## Rhodotorula toruloides RHTO_04820 – Protein Hgh1

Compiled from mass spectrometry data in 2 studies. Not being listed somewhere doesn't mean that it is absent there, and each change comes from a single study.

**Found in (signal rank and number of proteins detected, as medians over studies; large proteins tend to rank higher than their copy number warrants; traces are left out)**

- cultured cells  no. 1300 of 3000 (2 studies, 1100 to 1500)

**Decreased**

- xylose vs glucose as sole carbon source, in Rhodotorula toruloides CBS 14 cells grown in batch bioreactor cultures under nitrogen limitation: 1.8-fold (n=3)
- 120 h stationary phase vs 48 h exponential phase, in Rhodotorula toruloides cells grown on xylose in batch bioreactors: 2.4-fold (n=3)
- 168 h late stationary phase vs 48 h exponential phase, in Rhodotorula toruloides cells grown on xylose in batch bioreactors: 2-fold (n=3)